Mitochondrial NADH dehydrogenase (nde-1) in Neurospora crassa

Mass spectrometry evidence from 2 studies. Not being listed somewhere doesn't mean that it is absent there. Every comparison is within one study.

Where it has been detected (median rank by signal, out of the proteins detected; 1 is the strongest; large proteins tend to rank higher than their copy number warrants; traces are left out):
conidia | no. 1000 of 3600 (1 study)
cultured cells | no. 1600 of 3600 (1 study)
mycelium | no. 1600 of 3600 (1 study)